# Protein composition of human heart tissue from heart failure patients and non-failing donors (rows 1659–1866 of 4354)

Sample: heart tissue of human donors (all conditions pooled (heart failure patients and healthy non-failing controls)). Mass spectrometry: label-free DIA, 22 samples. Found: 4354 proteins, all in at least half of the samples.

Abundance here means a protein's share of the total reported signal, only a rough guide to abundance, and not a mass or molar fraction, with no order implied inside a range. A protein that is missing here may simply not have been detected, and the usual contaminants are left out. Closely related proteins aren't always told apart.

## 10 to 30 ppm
- ABCD3
- ABHD16A
- ACSF3
- ACSL3
- ACSS2
- ADAM10
- ADCY5
- ADD1
- ADHFE1
- ADRM1
- AFM
- AGPAT3
- AGT
- ALYREF
- AP2A1
- APEX1
- AQP1
- ARHGAP1
- ASMTL
- ATP6V1B2
- AURKAIP1
- BCAP29
- BCLAF1
- BDH2
- C1QA
- C8orf82
- CACYBP
- CALM1/CALM2/CALM3
- CAND1
- CCDC93
- CCN5
- CDIPT
- CES1
- CHCHD1
- CHMP1B
- CHMP2A
- CHMP5
- CHP1
- CIRBP
- CLPB
- CLUH
- CMYA5
- CNP
- COL14A1
- COMTD1
- COPB2
- COPS3
- COPS4
- COQ3
- CORO1C
- COX6A1
- CRYL1
- CSDC2
- CTSH
- CYFIP2
- DAP3
- DAZAP1
- DDAH2
- DDX19A
- DEK
- DHTKD1
- DHX9
- DIABLO
- DMAC2L
- DNAJB6
- DRG2
- DYNLRB1
- EARS2
- EIF3J
- EIF3K
- EIF3L
- EIF6
- EMC1
- EML1
- EPB41L2
- EPHX2
- ERLIN2
- ESYT1
- FAM136A
- FARSA
- FDX1
- FHIT
- FITM1
- FKBP4
- FKBP5
- GAA
- GARS1
- GK
- GLS
- GSS
- HRAS
- HSPB3
- HYDIN
- IARS1
- IGF2R
- IGKV1-5
- IGKV2D-29/IGKV2-29
- IGKV3D-15
- IPO7
- ISCA2
- ITGA6
- KTN1
- LAMTOR4
- LCLAT1
- LPCAT3
- MANF
- MAP1B
- MAPK3
- MAPKAPK2
- MCTS2
- ME1
- MECP2
- MESD
- METAP2
- MGP
- MMAB
- MRPL1
- MRPL43
- MRPL47
- MRPS14
- MRPS21
- MRPS22
- MRPS24
- MRPS27
- MRPS35
- MRPS6
- MRPS9
- MRRF
- MT-CO1
- MYH10
- NAP1L1
- NCKAP1
- NDUFAB1
- NDUFAF6
- NDUFB2
- NFU1
- NME1
- NMT1
- NOMO2
- NRP1
- PAK2
- PANK4
- PDK4
- PGRMC1
- PHKG1
- PITHD1
- PITPNB
- POLDIP2
- PPOX
- PREB
- PRKACB
- PRKAR2B
- PRKG1
- PSMD13
- PSMD14
- PSMD8
- PTBP1
- PVR
- QKI
- RAB35
- RAB4A
- RANBP1
- RBBP7
- RECQL
- RETN
- RPLP2
- RPS27L
- RTN4
- SCAMP3
- SEC11A
- SERBP1
- SKP1
- SNRPGP15/SNRPG
- SPATA20
- SPON1
- SRM
- SRP14
- SSR1
- STAT3
- SUN1
- SUPV3L1
- SYNJ2BP
- TARDBP
- TBCC
- TECR
- TIMMDC1
- TJP1
- TM9SF2
- TMED4
- TMEM30A
- TMEM33
- TMX3
- TNNI1
- TOLLIP
- TOM1L2
- TOMM20
- TOMM40
- TPPP
- TTC1
- TXN2
- UBE2K
- UBE2V2
- UCHL1
- UFC1
- UFL1
- UFM1
- UQCC5
- VPS13A